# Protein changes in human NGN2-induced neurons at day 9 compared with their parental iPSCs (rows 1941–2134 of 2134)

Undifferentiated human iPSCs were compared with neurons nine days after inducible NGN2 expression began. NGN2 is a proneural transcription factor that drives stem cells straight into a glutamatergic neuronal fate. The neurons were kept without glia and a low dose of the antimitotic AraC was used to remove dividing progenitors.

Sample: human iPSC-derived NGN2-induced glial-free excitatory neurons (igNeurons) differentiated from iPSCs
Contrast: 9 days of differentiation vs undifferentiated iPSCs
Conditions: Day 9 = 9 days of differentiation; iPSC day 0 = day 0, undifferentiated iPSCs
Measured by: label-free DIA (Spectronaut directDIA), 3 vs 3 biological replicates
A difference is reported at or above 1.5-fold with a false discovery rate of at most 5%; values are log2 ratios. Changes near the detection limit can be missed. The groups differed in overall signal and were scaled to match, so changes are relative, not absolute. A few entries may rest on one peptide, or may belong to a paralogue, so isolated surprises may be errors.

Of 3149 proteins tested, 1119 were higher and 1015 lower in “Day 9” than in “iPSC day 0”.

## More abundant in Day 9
gene,log2 fold change,replicates agreeing
PFDN6,+0.8,3/3
CLTC,+0.8,3/3
NPEPPS,+0.8,3/3
MAPRE1,+0.8,3/3
IDH2,+0.8,3/3
NDUFAF4,+0.8,3/3
TMED4,+0.8,3/3
CAB39,+0.8,3/3
PICALM,+0.7,3/3
PRKAA1,+0.7,3/3
ATP5MF,+0.7,3/3
ME2,+0.7,3/3
TMED10,+0.7,3/3
SLC25A13,+0.7,3/3
RAB22A,+0.7,3/3
LPCAT4,+0.7,3/3
PTPA,+0.7,3/3
RPTOR,+0.7,3/3
C11orf54,+0.7,3/3
CLIC1,+0.7,3/3
PPP1CB,+0.7,3/3
MARCKSL1,+0.7,3/3
PPP1CA,+0.7,3/3
LYPLA2,+0.7,3/3
RO60,+0.7,3/3
ARHGEF7,+0.7,3/3
TXN,+0.7,3/3
DLAT,+0.7,3/3
ARL3,+0.7,3/3
DIABLO,+0.7,3/3
MYO1E,+0.7,2/2
ANXA6,+0.7,3/3
WDR1,+0.7,3/3
NDUFS5,+0.7,3/3
WARS1,+0.7,3/3
HARS1,+0.7,3/3
TMED2,+0.7,3/3
NUCB2,+0.7,3/3
HPCAL4,+0.7,3/3
ATP1B3,+0.7,3/3
UBE3A,+0.7,3/3
HINT1,+0.7,3/3
GLUD1,+0.7,3/3
ANKS1A,+0.7,3/3
NIPSNAP2,+0.7,3/3
SOD1,+0.7,3/3
CTSD,+0.7,3/3
IMMT,+0.7,3/3
ACAD9,+0.7,3/3
BCKDHA,+0.7,3/3
LYPLA1,+0.7,3/3
SNX6,+0.7,3/3
CALB1,+0.7,3/3
FNBP1L,+0.7,3/3
RAD23B,+0.7,3/3
ECHS1,+0.7,3/3
UBQLN4,+0.7,3/3
UQCRC1,+0.7,3/3
MAPK1,+0.7,3/3
PGK1,+0.7,3/3
PPP3CA,+0.7,3/3
TWF2,+0.7,3/3
HNRNPA3,+0.6,3/3
EXOG,+0.6,3/3
HNRNPDL,+0.6,3/3
COPS7B,+0.6,3/3
ENOPH1,+0.6,3/3
MSI1,+0.6,3/3
FLVCR1,+0.6,3/3
CAPZA2,+0.6,3/3
HNRNPH3,+0.6,3/3
CBX5,+0.6,3/3
SSBP3,+0.6,3/3
MYO1B,+0.6,3/3
ABHD12,+0.6,3/3
EPN2,+0.6,3/3
PLCG1,+0.6,3/3
LETM1,+0.6,3/3
MYO1C,+0.6,3/3
ECSIT,+0.6,3/3
NISCH,+0.6,3/3
NDUFA13,+0.6,3/3
HIBADH,+0.6,3/3
EXOC3,+0.6,3/3
CKMT1A,+0.6,3/3
NPC1,+0.6,3/3
LDAH,+0.6,3/3
LRRC40,+0.6,3/3
ARL6IP1,+0.6,3/3
NUDT16,+0.6,3/3
LCMT1,+0.6,3/3
SMAP1,+0.6,3/3
CANX,+0.6,3/3
MMUT,+0.6,3/3
FAF2,+0.6,3/3
HUWE1,+0.6,3/3
USP5,+0.6,3/3
GRK2,+0.6,3/3
TLE1,+0.6,3/3
PCCB,+0.6,3/3

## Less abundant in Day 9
gene,log2 fold change,replicates agreeing
MRPL21,-0.7,3/3
GFM1,-0.7,3/3
PRCC,-0.7,3/3
HDLBP,-0.7,3/3
LRRN1,-0.7,3/3
ARHGAP1,-0.7,3/3
PABPN1,-0.7,3/3
TRAFD1,-0.7,3/3
LMNB2,-0.7,3/3
RARS1,-0.7,3/3
PGM1,-0.7,3/3
ARHGEF2,-0.7,3/3
SUB1,-0.7,3/3
LARP1,-0.7,3/3
NUP205,-0.7,3/3
NUP214,-0.7,3/3
TPRKB,-0.7,3/3
PYM1,-0.7,3/3
WDR70,-0.7,3/3
TMPO,-0.7,3/3
UFC1,-0.7,3/3
KDM1A,-0.7,3/3
RBM8A,-0.7,3/3
YARS1,-0.7,3/3
SET,-0.7,3/3
CLNS1A,-0.7,3/3
PRPF6,-0.7,3/3
CNOT3,-0.7,3/3
MRPL50,-0.7,3/3
NUDCD2,-0.7,3/3
PCBP2,-0.7,3/3
SRSF6,-0.7,3/3
DDX6,-0.7,3/3
U2AF2,-0.7,3/3
TOR1AIP1,-0.7,3/3
SF1,-0.7,3/3
SMU1,-0.7,3/3
UBAP2L,-0.7,3/3
ZNF638,-0.7,3/3
TPM2,-0.7,3/3
MRPL37,-0.7,3/3
NAMPT,-0.7,3/3
YTHDF3,-0.7,3/3
ARHGEF9,-0.7,3/3
RBM12,-0.7,3/3
ARFGEF1,-0.7,3/3
MRPL9,-0.7,3/3
ZC3H4,-0.7,3/3
ARMCX2,-0.7,3/3
EEF1A2,-0.7,3/3
ESYT1,-0.6,3/3
EEF1E1,-0.6,3/3
KPNA4,-0.6,3/3
NELFB,-0.6,3/3
ARFGAP1,-0.6,3/3
ANXA11,-0.6,3/3
ALG1,-0.6,3/3
CTSC,-0.6,3/3
SNRPD2,-0.6,3/3
SSRP1,-0.6,3/3
PAK1,-0.6,3/3
SHPK,-0.6,3/3
RAB8A,-0.6,3/3
DNAJC10,-0.6,3/3
RBM14,-0.6,3/3
TCERG1,-0.6,3/3
SENP3,-0.6,3/3
TKT,-0.6,3/3
CPSF1,-0.6,3/3
MFN1,-0.6,3/3
XRCC1,-0.6,3/3
HDGFL2,-0.6,3/3
SF3B2,-0.6,3/3
TFCP2,-0.6,3/3
ASH2L,-0.6,3/3
TSFM,-0.6,3/3
OSGEP,-0.6,3/3
MVD,-0.6,3/3
KYAT3,-0.6,3/3
NAA25,-0.6,3/3
BIRC6,-0.6,3/3
MRPL47,-0.6,3/3
CDK9,-0.6,3/3
PRPF40A,-0.6,3/3
CRKL,-0.6,3/3
LDHB,-0.6,3/3
MRPL38,-0.6,3/3
PYCR1,-0.6,3/3
FKBP4,-0.6,3/3
PUF60,-0.6,3/3
SAR1A,-0.6,3/3
USO1,-0.6,3/3
ABCF3,-0.6,3/3
HDGF,-0.6,3/3